== KCNB2, Potassium voltage-gated channel subfamily B member 2 in Homo sapiens [Q92953] ==

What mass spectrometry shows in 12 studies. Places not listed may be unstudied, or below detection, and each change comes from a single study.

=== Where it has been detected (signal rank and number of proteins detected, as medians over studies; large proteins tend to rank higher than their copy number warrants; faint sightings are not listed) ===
  decidua | #130 of 1900 (1 study)
  induced neurons | #3400 of 7800 (2 studies, 2600 to 4200)
  medulloblastoma | #4500 of 8200 (1 study)
  medulloblastoma tumor | #4600 of 8300 (1 study)
  D283 Med cells | #5300 of 9600 (1 study)

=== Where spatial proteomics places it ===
  plasma membrane | iNeurons

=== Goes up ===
  Ngn2-induced neurons (18 days) vs hiPSCs — human hiPSC-derived Ngn2-induced neurons vs human hiPSCs — 24x (n=2)
  day 1 vs day 0 of neuronal differentiation — H9 human embryonic stem cells differentiating into induced neurons by NGN2 induction — 2.5x (n=2)
  day 2 vs day 0 of neuronal differentiation — H9 human embryonic stem cells differentiating into induced neurons by NGN2 induction — 4.6x (n=2)
  day 4 vs day 0 of neuronal differentiation — H9 human embryonic stem cells differentiating into induced neurons by NGN2 induction — 6.1x (n=2)
  day 6 vs day 0 of neuronal differentiation — H9 human embryonic stem cells differentiating into induced neurons by NGN2 induction — 9.8x (n=2); this study has 3 more such comparisons
  day 7 of neuronal induction vs undifferentiated iPSCs — human iPSC-derived cells carrying doxycycline-inducible NGN2, cultured feeder-free — quantified only in Day 7 neurons (n=3)
  day 14 of neuronal induction vs undifferentiated iPSCs — human iPSC-derived cells carrying doxycycline-inducible NGN2, cultured feeder-free — quantified only in Day 14 neurons (n=3)
  day 3 of neuronal differentiation vs undifferentiated iPSCs — human KOLF2.1J iPSCs differentiated into neurons in culture — 4.7x (n=5)
  day 7 of neuronal differentiation vs undifferentiated iPSCs — human KOLF2.1J iPSCs differentiated into neurons in culture — 26x (n=5)
  day 10 of neuronal differentiation vs undifferentiated iPSCs — human KOLF2.1J iPSCs differentiated into neurons in culture — 23x (n=5)
  day 14 of neuronal differentiation vs undifferentiated iPSCs — human KOLF2.1J iPSCs differentiated into neurons in culture — 30x (n=5); this study has 2 more such comparisons
  day 5 vs day 3 of doxycycline-induced NGN3 differentiation — human NGN3-inducible iPSC-derived neurons (NGN3m line) differentiated in culture — quantified only in Day 5 (n=3)
  day 15 of differentiation vs day 0, wild type — human LUHMES cells differentiated towards neurons in culture — quantified only in WT day 15 (n=3)

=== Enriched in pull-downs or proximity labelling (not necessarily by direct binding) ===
  Kir2.1 wild-type BioID vs transmembrane control BioID — BirA*-FLAG bait BioID streptavidin pull-downs from human Flp-In T-REx 293 cells — quantified only in Kir2.1 WT (n=3)
  Kir2.1 Δ314-315 mutant BioID vs transmembrane control BioID — BirA*-FLAG bait BioID streptavidin pull-downs from human Flp-In T-REx 293 cells — quantified only in Kir2.1 mutant (n=3)

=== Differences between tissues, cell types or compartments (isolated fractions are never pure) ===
  neurites vs somata, wild-type ZNF804A — Homo sapiens iPSC-derived cortical neurons — 1.5x higher (n=5)